**PP_1816 (Alcohol dehydrogenase, zinc-containing) in Pseudomonas putida [Q88LW1]**

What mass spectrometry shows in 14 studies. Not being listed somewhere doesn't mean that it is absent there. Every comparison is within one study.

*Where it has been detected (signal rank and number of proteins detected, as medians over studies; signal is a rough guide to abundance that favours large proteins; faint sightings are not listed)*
cultured cells: rank 640 of 2000 (14 studies, middle half 520 to 880)

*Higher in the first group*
fleQ deletion vs parent strain, in engineered Pseudomonas putida KT2440 strain 2162 cells: 1.6x (n=4)
24 h vs 8 h in deepwell plates, in Pseudomonas putida KT2440 engineered strain 2595: 2x (n=3)
48 h vs 8 h in deepwell plates, in Pseudomonas putida KT2440 engineered strain 2595: 2.1x (n=3)
24 h vs 8 h in tubes, in Pseudomonas putida KT2440 engineered strain 2595: 1.5x (n=3)
48 h vs 8 h in tubes, in Pseudomonas putida KT2440 engineered strain 2595: 2.1x (n=3)
CRISPRi of PP_0812, PP_0815 vs control strain, in Pseudomonas putida KT2440 isoprenol-producing CRISPRi strains: 1.8x (n=3)
CRISPRi of PP_0813, PP_0815, PP_1317 vs control strain, in Pseudomonas putida KT2440 isoprenol-producing CRISPRi strains: 2.2x (n=3)
CRISPRi PP_0368+PP_0751+PP_0812 vs control strain, in Pseudomonas putida KT2440 CRISPRi strains engineered for isoprenol production: 1.9x (n=3)
CRISPRi PP_0368+PP_0812+PP_0813+PP_0815 vs control strain, in Pseudomonas putida KT2440 CRISPRi strains engineered for isoprenol production: 2.3x (n=3)
CRISPRi PP_0368+PP_0812+PP_0814 vs control strain, in Pseudomonas putida KT2440 CRISPRi strains engineered for isoprenol production: 2x (n=3)
CRISPRi PP_0368+PP_0812+PP_0815+PP_2136 vs control strain, in Pseudomonas putida KT2440 CRISPRi strains engineered for isoprenol production: 2.4x (n=3); this study has 4 more such comparisons

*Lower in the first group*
p-coumarate added to D-alanine and L-malate vs D-alanine and L-malate alone, in engineered Pseudomonas putida KT2440 strain grown in M9 minimal medium: 1.5x (n=3)
acetate-evolved clone vs parental strain, both grown in 100 mM acetate, in genome-reduced Pseudomonas putida KT2440 SEM1.4 cells grown on acetate minimal medium: 15x (n=4)
gacA E197K and fabB L77P double mutant vs parental strain, both grown in 100 mM acetate, in genome-reduced Pseudomonas putida KT2440 SEM1.4 cells grown on acetate minimal medium: 3.4x (n=4)